# Tb927.1.3200 (Suppressor of G2 allele of SKP1, putative) in Trypanosoma brucei

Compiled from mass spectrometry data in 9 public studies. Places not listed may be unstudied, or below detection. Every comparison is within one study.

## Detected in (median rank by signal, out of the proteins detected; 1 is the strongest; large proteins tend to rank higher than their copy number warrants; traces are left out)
bloodstream-form parasites (Trypanosoma brucei brucei with Mus musculus)  no. 400 of 5300 (1 study)
bloodstream form  no. 650 of 3900 (1 study)
cultured cells  no. 680 of 3500 (7 studies, 410 to 960)

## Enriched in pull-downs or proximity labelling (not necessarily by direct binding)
CARP3-BirA* proximity labelling vs control [streptavidin pull-downs from Trypanosoma brucei bloodstream forms]: 15x (n=3)